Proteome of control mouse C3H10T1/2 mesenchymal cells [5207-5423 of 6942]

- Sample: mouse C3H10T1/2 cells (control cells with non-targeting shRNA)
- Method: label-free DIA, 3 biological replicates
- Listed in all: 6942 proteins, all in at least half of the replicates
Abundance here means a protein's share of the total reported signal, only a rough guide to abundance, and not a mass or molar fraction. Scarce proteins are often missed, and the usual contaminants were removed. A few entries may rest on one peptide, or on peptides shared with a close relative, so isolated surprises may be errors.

rank	gene	accession	description	amount (ppm)	detected in
5207	Secisbp2l	Q6A098	Selenocysteine insertion sequence-binding protein 2-like	7.6	3/3
5208	Pex10	B1AUE5	Peroxisome biogenesis factor 10	7.6	3/3
5209	Pgghg	Q8BP56	Protein-glucosylgalactosylhydroxylysine glucosidase	7.6	3/3
5210	Oxnad1	Q8VE38	Oxidoreductase NAD-binding domain-containing protein 1	7.6	3/3
5211	Cyb5a	P56395	Cytochrome b5	7.6	3/3
5212	Ltbp1	Q8CG19	Latent-transforming growth factor beta-binding protein 1	7.6	3/3
5213	B4galt5	Q9JMK0	Beta-1,4-galactosyltransferase 5	7.6	3/3
5214	Rabl2	E9Q9D5	Rab-like protein 2A	7.6	3/3
5215	Pip4k2b	Q80XI4	Phosphatidylinositol 5-phosphate 4-kinase type-2 beta	7.6	3/3
5216	Prorsd1	Q9D820	Prolyl-tRNA synthetase associated domain-containing protein 1	7.6	3/3
5217	Mb21d2	Q8C525	Nucleotidyltransferase MB21D2	7.6	3/3
5218	Hdac4	Q6NZM9	Histone deacetylase 4	7.6	3/3
5219	Erg28	Q9ERY9	Ergosterol biosynthetic protein 28 homolog	7.6	3/3
5220	Mapk10/Mapk9	Q61831	Mitogen-activated protein kinase 10	7.6	3/3
5221	Phlpp2	Q8BXA7	PH domain leucine-rich repeat-containing protein phosphatase 2	7.6	3/3
5222	Pgm2l1	Q8CAA7	Glucose 1,6-bisphosphate synthase	7.6	3/3
5223	Tmem223	Q9CQE2	Transmembrane protein 223	7.6	3/3
5224	Atp9b	P98195	Probable phospholipid-transporting ATPase IIB	7.6	3/3
5225	Ap1s2	Q9DB50	AP-1 complex subunit sigma-2	7.5	3/3
5226	Med31	Q9CXU1	Mediator of RNA polymerase II transcription subunit 31	7.5	3/3
5227	C9orf72	Q6DFW0	Guanine nucleotide exchange factor C9orf72 homolog	7.5	3/3
5228	Nbea	Q9EPN1	Neurobeachin	7.5	3/3
5229	Fads3	Q9JJE7	Fatty acid desaturase 3	7.5	3/3
5230	Hmgn5	Q9JL35	High mobility group nucleosome-binding domain-containing protein 5	7.5	3/3
5231	Arhgap23	Q69ZH9	Rho GTPase-activating protein 23	7.5	3/3
5232	Sil1	Q9EPK6	Nucleotide exchange factor SIL1	7.5	3/3
5233	Pbxip1	Q3TVI8	Pre-B-cell leukemia transcription factor-interacting protein 1	7.5	3/3
5234	Cmc2	Q8K199	COX assembly mitochondrial protein 2 homolog	7.5	3/3
5235	Smcr8	Q3UMB5	Guanine nucleotide exchange protein SMCR8	7.5	3/3
5236	Tsc1	Q9EP53	Hamartin	7.5	3/3
5237	Bsdc1	Q80Y55	BSD domain-containing protein 1	7.5	3/3
5238	Mfn2	Q80U63	Mitofusin-2	7.5	3/3
5239	Leng8	Q8CBY3	Leukocyte receptor cluster member 8 homolog	7.5	3/3
5240	Ccnc	Q62447	Cyclin-C	7.5	3/3
5241	Tmem70	Q921N7	Transmembrane protein 70, mitochondrial	7.5	3/3
5242	R3hcc1	Q8BSI6	R3H and coiled-coil domain-containing protein 1	7.4	3/3
5243	Ears2	Q9CXJ1	Nondiscriminating glutamyl-tRNA synthetase EARS2, mitochondrial	7.4	3/3
5244	Btbd1	P58544	BTB/POZ domain-containing protein 1	7.4	3/3
5245	Camsap2	Q8C1B1	Calmodulin-regulated spectrin-associated protein 2	7.4	3/3
5246	Fam83h	Q148V8	Protein FAM83H	7.4	3/3
5247	Pogz	Q8BZH4	Pogo transposable element with ZNF domain	7.4	3/3
5248	Pxdn	Q3UQ28	Peroxidasin homolog	7.4	3/3
5249	Fars2	Q99M01	Phenylalanine--tRNA ligase, mitochondrial	7.4	3/3
5250	Rgp1	Q8BHT7	RAB6A-GEF complex partner protein 2	7.4	3/3
5251	Tor2a	Q8R1J9	Torsin-2A	7.4	3/3
5252	Ppp2r2d	Q925E7	Serine/threonine-protein phosphatase 2A 55 kDa regulatory subunit B delta isoform	7.4	2/3
5253	Wdr19	Q3UGF1	WD repeat-containing protein 19	7.4	3/3
5254	Taf12	Q8VE65	Transcription initiation factor TFIID subunit 12	7.4	2/3
5255	Gls2	Q571F8	Glutaminase liver isoform, mitochondrial	7.4	3/3
5256	Nfil3	O08750	Nuclear factor interleukin-3-regulated protein	7.4	3/3
5257	Aff4	Q9ESC8	AF4/FMR2 family member 4	7.4	3/3
5258	Glipr1	Q9CWG1	Glioma pathogenesis-related protein 1	7.4	3/3
5259	Mtcl2	E1U8D0	Microtubule cross-linking factor 2	7.4	3/3
5260	Rcan1	Q9JHG6	Calcipressin-1	7.4	3/3
5261	Mpg	Q04841	DNA-3-methyladenine glycosylase	7.4	3/3
5262	Wdr53	Q9DB94	WD repeat-containing protein 53	7.4	3/3
5263	Rad17	Q6NXW6	Cell cycle checkpoint protein RAD17	7.3	3/3
5264	Ibtk	Q6ZPR6	Inhibitor of Bruton tyrosine kinase	7.3	3/3
5265	Meis1	Q60954	Homeobox protein Meis1	7.3	3/3
5266	Atp11a/Atp11b	P98197	Phospholipid-transporting ATPase IH	7.3	3/3
5267	Ptcd1	Q8C2E4	Pentatricopeptide repeat-containing protein 1, mitochondrial	7.3	3/3
5268	Pias3/Pias2	O54714	E3 SUMO-protein ligase PIAS3	7.3	3/3
5269	Rprd2	Q6NXI6	Regulation of nuclear pre-mRNA domain-containing protein 2	7.3	3/3
5270	Nr2c2	P49117	Nuclear receptor subfamily 2 group C member 2	7.3	3/3
5271	Wfs1	P56695	Wolframin	7.3	3/3
5272	Miga2	Q8BK03	Mitoguardin 2	7.3	3/3
5273	Rgs20	Q9QZB1	Regulator of G-protein signaling 20	7.3	3/3
5274	Ndufaf3	Q9JKL4	NADH dehydrogenase [ubiquinone] 1 alpha subcomplex assembly factor 3	7.3	3/3
5275	Trmt10a	Q8C1Z8	tRNA methyltransferase 10 homolog A	7.3	3/3
5276	Med8	Q9D7W5	Mediator of RNA polymerase II transcription subunit 8	7.3	3/3
5277	Crybg3	Q80W49	Beta/gamma crystallin domain-containing protein 3	7.3	3/3
5278	Cwc25	Q9DBF7	Pre-mRNA-splicing factor CWC25 homolog	7.3	3/3
5279	Pigq	Q9QYT7	Phosphatidylinositol N-acetylglucosaminyltransferase subunit Q	7.3	3/3
5280	Tnrc6a	Q3UHK8	Trinucleotide repeat-containing gene 6A protein	7.2	3/3
5281	Cdkn1a	P39689	Cyclin-dependent kinase inhibitor 1	7.2	3/3
5282	Cars2	Q8BYM8	Probable cysteine--tRNA ligase, mitochondrial	7.2	3/3
5283	Clpp	O88696	ATP-dependent Clp protease proteolytic subunit, mitochondrial	7.2	3/3
5284	Trpc4ap	Q9JLV2	Short transient receptor potential channel 4-associated protein	7.2	3/3
5285	Ankrd27	Q3UMR0	Ankyrin repeat domain-containing protein 27	7.2	3/3
5286	Mcur1	Q9CXD6	Mitochondrial calcium uniporter regulator 1	7.2	3/3
5287	Oaf	Q8QZR4	Out at first protein homolog	7.2	3/3
5288	Usp36	B1AQJ2	Ubiquitin carboxyl-terminal hydrolase 36	7.2	3/3
5289	Faim	Q9WUD8	Fas apoptotic inhibitory molecule 1	7.2	3/3
5290	Q9D9H8	Q9D9H8	Mitochondrial protein C2orf69 homolog	7.2	3/3
5291	Znhit6	Q3UFB2	Box C/D snoRNA protein 1	7.2	3/3
5292	Dusp22	Q99N11	Dual specificity protein phosphatase 22	7.2	3/3
5293	Smim12	Q78RX3	Small integral membrane protein 12	7.2	3/3
5294	Sec22a	Q8BH47	Vesicle-trafficking protein SEC22a	7.2	3/3
5295	Trmt44	Q9D2Q2	Probable tRNA (uracil-O(2)-)-methyltransferase	7.2	3/3
5296	Nthl1	O35980	Endonuclease III-like protein 1	7.2	3/3
5297	Capn5	O08688	Calpain-5	7.2	3/3
5298	Ammecr1	Q9JHT5	Nuclear protein AMMECR1	7.2	3/3
5299	Lztr1	Q9CQ33	Leucine-zipper-like transcriptional regulator 1	7.1	3/3
5300	Alkbh8	Q80Y20	tRNA (carboxymethyluridine(34)-5-O)-methyltransferase ALKBH8	7.1	3/3
5301	Snx21	Q3UR97	Sorting nexin-21	7.1	3/3
5302	Frmd6	Q8C0V9	FERM domain-containing protein 6	7.1	3/3
5303	Gfod1	Q3UHD2	Glucose-fructose oxidoreductase domain-containing protein 1	7.1	3/3
5304	Sgpp1	Q9JI99	Sphingosine-1-phosphate phosphatase 1	7.1	3/3
5305	Tmem135	Q9CYV5	Transmembrane protein 135	7.1	3/3
5306	Rhod	P97348	Rho-related GTP-binding protein RhoD	7.1	3/3
5307	Lig4	Q8BTF7	DNA ligase 4	7.1	3/3
5308	Tfcp2	Q9ERA0	Alpha-globin transcription factor CP2	7.1	3/3
5309	App	P12023	Amyloid-beta precursor protein	7.1	3/3
5310	Ap5s1	Q9D742	AP-5 complex subunit sigma-1	7.1	3/3
5311	Rpusd2	Q149F1	Pseudouridylate synthase RPUSD2	7.1	3/3
5312	Pinx1	Q9CZX5	PIN2/TERF1-interacting telomerase inhibitor 1	7.1	3/3
5313	Tubgcp5	Q8BKN5	Gamma-tubulin complex component 5	7.1	3/3
5314	Ube2a	Q9Z255	Ubiquitin-conjugating enzyme E2 A	7.1	3/3
5315	Plekhh2	Q8C115	Pleckstrin homology domain-containing family H member 2	7.1	3/3
5316	Ccdc51	Q3URS9	Mitochondrial potassium channel	7	3/3
5317	Cd151	O35566	CD151 antigen	7	3/3
5318	Rab40c	Q8VHQ4	Ras-related protein Rab-40C	7	3/3
5319	Snx16	Q8C080	Sorting nexin-16	7	3/3
5320	Rbm42	Q91V81	RNA-binding protein 42	7	3/3
5321	Hmgcr	Q01237	3-hydroxy-3-methylglutaryl-coenzyme A reductase	7	3/3
5322	Dph5	Q9CWQ0	Diphthine methyl ester synthase	7	3/3
5323	Pdzd11	Q9CZG9	PDZ domain-containing protein 11	7	3/3
5324	Oard1	Q8R5F3	ADP-ribose glycohydrolase OARD1	7	3/3
5325	Rps6kc1	Q8BLK9	Ribosomal protein S6 kinase delta-1	7	3/3
5326	Txlng	Q8BHN1	Gamma-taxilin	7	3/3
5327	Snf8	Q9CZ28	Vacuolar-sorting protein SNF8	7	3/3
5328	Kiaa0753	Q6A000	Protein moonraker	7	3/3
5329	Nav3	Q80TN7	Neuron navigator 3	7	3/3
5330	Ercc1	P07903	DNA excision repair protein ERCC-1	7	3/3
5331	Tmem59	Q9QY73	Transmembrane protein 59	7	3/3
5332	Srgap3	Q812A2	SLIT-ROBO Rho GTPase-activating protein 3	7	3/3
5333	Capn7	Q9R1S8	Calpain-7	7	3/3
5334	Fpgs	P48760	Folylpolyglutamate synthase, mitochondrial	7	3/3
5335	Gspt2	Q149F3	Eukaryotic peptide chain release factor GTP-binding subunit ERF3B	6.9	3/3
5336	Cep97	Q9CZ62	Centrosomal protein of 97 kDa	6.9	3/3
5337	Tsc22d4	Q9EQN3	TSC22 domain family protein 4	6.9	3/3
5338	Col16a1	Q8BLX7	Collagen alpha-1(XVI) chain	6.9	3/3
5339	Fgf7	P36363	Fibroblast growth factor 7	6.9	3/3
5340	Adck1	Q9D0L4	AarF domain-containing protein kinase 1	6.9	3/3
5341	Tango6	Q8C3S2	Transport and Golgi organization protein 6 homolog	6.9	3/3
5342	Slc25a29	Q8BL03	Mitochondrial basic amino acids transporter	6.9	3/3
5343	Rad51c	Q924H5	DNA repair protein RAD51 homolog 3	6.9	3/3
5344	Sin3b	Q62141	Paired amphipathic helix protein Sin3b	6.9	3/3
5345	Phospho2	Q9D9M5	Pyridoxal phosphate phosphatase PHOSPHO2	6.9	3/3
5346	Hsdl2	Q2TPA8	Hydroxysteroid dehydrogenase-like protein 2	6.9	3/3
5347	Cln8	Q9QUK3	Protein CLN8	6.9	3/3
5348	Wdr90	Q6ZPG2	WD repeat-containing protein 90	6.9	3/3
5349	Rnf214	Q8BFU3	RING finger protein 214	6.9	3/3
5350	Trim59	Q922Y2	Tripartite motif-containing protein 59	6.9	3/3
5351	Kif18b/Kif18a	Q6PFD6	Kinesin-like protein KIF18B	6.9	3/3
5352	Mcee	Q9D1I5	Methylmalonyl-CoA epimerase, mitochondrial	6.9	3/3
5353	Usp46	P62069	Ubiquitin carboxyl-terminal hydrolase 46	6.9	3/3
5354	Zfp809	G3X9G7	Zinc finger protein 809	6.9	2/3
5355	Mef2a/Mef2d/Mef2c	Q60929	Myocyte-specific enhancer factor 2A	6.9	3/3
5356	Emilin2	Q8K482	EMILIN-2	6.9	3/3
5357	Pan3	Q640Q5	PAN2-PAN3 deadenylation complex subunit Pan3	6.9	3/3
5358	Aamdc	Q8R0P4	Mth938 domain-containing protein	6.9	3/3
5359	Zfyve21	Q8VCM3	Zinc finger FYVE domain-containing protein 21	6.8	3/3
5360	Alg1	Q921Q3	Chitobiosyldiphosphodolichol beta-mannosyltransferase	6.8	3/3
5361	Snx30	Q8CE50	Sorting nexin-30	6.8	3/3
5362	Cirbp	P60824	Cold-inducible RNA-binding protein	6.8	3/3
5363	Dop1a	Q8BL99	Protein DOP1A	6.8	3/3
5364	Kat8	Q9D1P2	Histone acetyltransferase KAT8	6.8	3/3
5365	Cdc26	Q99JP4	Anaphase-promoting complex subunit CDC26	6.8	3/3
5366	Alms1	Q8K4E0	Centrosome-associated protein ALMS1	6.8	3/3
5367	Sumf1	Q8R0F3	Formylglycine-generating enzyme	6.8	3/3
5368	P3h3	Q8CG70	Prolyl 3-hydroxylase 3	6.8	3/3
5369	Zfyve26	Q5DU37	Zinc finger FYVE domain-containing protein 26	6.8	3/3
5370	Siah1a/Siah1b	P61092	E3 ubiquitin-protein ligase SIAH1A	6.8	3/3
5371	Herc6	F2Z461	E3 ISG15--protein ligase Herc6	6.8	3/3
5372	Inpp5a	Q7TNC9	Inositol polyphosphate-5-phosphatase A	6.8	3/3
5373	Zcchc4	Q8BKW4	rRNA N(6)-adenosine-methyltransferase ZCCHC4	6.8	3/3
5374	Rnf135	Q9CWS1	E3 ubiquitin-protein ligase RNF135	6.8	3/3
5375	Ube3b	Q9ES34	Ubiquitin-protein ligase E3B	6.8	3/3
5376	Alg12	Q8VDB2	Dol-P-Man:Man(7)GlcNAc(2)-PP-Dol alpha-1,6-mannosyltransferase	6.8	3/3
5377	Afg1l	Q3V384	AFG1-like ATPase	6.8	3/3
5378	Q922M7	Q922M7	Ashwin	6.8	3/3
5379	Engase	Q8BX80	Cytosolic endo-beta-N-acetylglucosaminidase	6.8	3/3
5380	Csnk1g2/Csnk1g3	Q8BVP5	Casein kinase I isoform gamma-2	6.7	3/3
5381	Trnau1ap	Q80VC6	tRNA selenocysteine 1-associated protein 1	6.7	3/3
5382	Gxylt1	Q3UHH8	Glucoside xylosyltransferase 1	6.7	3/3
5383	Haus7	Q8BKT8	HAUS augmin-like complex subunit 7	6.7	3/3
5384	Dennd6a	Q8BH65	Protein DENND6A	6.7	3/3
5385	Cacna2d1	O08532	Voltage-dependent calcium channel subunit alpha-2/delta-1	6.7	3/3
5386	Dmac2l	Q9CRA7	ATP synthase subunit s, mitochondrial	6.7	3/3
5387	Taf8	Q9EQH4	Transcription initiation factor TFIID subunit 8	6.7	3/3
5388	Zmat3	O54836	Zinc finger matrin-type protein 3	6.7	3/3
5389	Acsf3	Q3URE1	Malonate--CoA ligase ACSF3, mitochondrial	6.7	3/3
5390	Gtf2h2	Q9JIB4	General transcription factor IIH subunit 2	6.7	3/3
5391	Srpk2	O54781	SRSF protein kinase 2	6.7	3/3
5392	Adgrg6	Q6F3F9	Adhesion G-protein coupled receptor G6	6.7	3/3
5393	Slc20a1	Q61609	Sodium-dependent phosphate transporter 1	6.7	3/3
5394	Plxna2	P70207	Plexin-A2	6.7	3/3
5395	Lrrk1	Q3UHC2	Leucine-rich repeat serine/threonine-protein kinase 1	6.7	3/3
5396	Thumpd2	Q9CZB3	U6 snRNA (guanine-N(2))-methyltransferase THUMPD2	6.7	3/3
5397	Arid5b	Q8BM75	AT-rich interactive domain-containing protein 5B	6.6	3/3
5398	Ppp1r12c	Q3UMT1	Protein phosphatase 1 regulatory subunit 12C	6.6	3/3
5399	Lrrc42	Q8R2U7	Leucine-rich repeat-containing protein 42	6.6	3/3
5400	Zeb1	Q64318	Zinc finger E-box-binding homeobox 1	6.6	3/3
5401	Ddrgk1	Q80WW9	DDRGK domain-containing protein 1	6.6	3/3
5402	Adnp2	Q8CHC8	Activity-dependent neuroprotector homeobox protein 2	6.6	3/3
5403	Scamp2	Q9ERN0	Secretory carrier-associated membrane protein 2	6.6	3/3
5404	Arl13b	Q640N2	ADP-ribosylation factor-like protein 13B	6.6	3/3
5405	Mettl21A	Q9CQL0	Protein N-lysine methyltransferase METTL21A	6.6	3/3
5406	Entpd5	Q9WUZ9	Ectonucleoside triphosphate diphosphohydrolase 5	6.6	3/3
5407	Trim24	Q64127	Transcription intermediary factor 1-alpha	6.6	3/3
5408	Brpf1	B2RRD7	Peregrin	6.6	3/3
5409	Dixdc1	Q80Y83	Dixin	6.6	3/3
5410	Brd9	Q3UQU0	Bromodomain-containing protein 9	6.6	3/3
5411	Znf451	Q8C0P7	E3 SUMO-protein ligase ZNF451	6.5	3/3
5412	Slc25a42	Q8R0Y8	Mitochondrial coenzyme A transporter SLC25A42	6.5	3/3
5413	Fhl1	P97447	Four and a half LIM domains protein 1	6.5	3/3
5414	Fat4	Q2PZL6	Protocadherin Fat 4	6.5	3/3
5415	Sema3c	Q62181	Semaphorin-3C	6.5	3/3
5416	Brms1l	Q3U1T3	Breast cancer metastasis-suppressor 1-like protein	6.5	3/3
5417	Tmem177	Q8BPE4	Transmembrane protein 177	6.5	3/3
5418	Them6	Q80ZW2	Protein THEM6	6.5	3/3
5419	Sgsm3	Q8VCZ6	Small G protein signaling modulator 3	6.5	3/3
5420	Syvn1	Q9DBY1	E3 ubiquitin-protein ligase synoviolin	6.5	3/3
5421	Pigb	Q9JJQ0	GPI alpha-1,2-mannosyltransferase 3	6.5	3/3
5422	Casp4	P70343	Caspase-4	6.5	3/3
5423	Col2a1	P28481	Collagen alpha-1(II) chain	6.5	3/3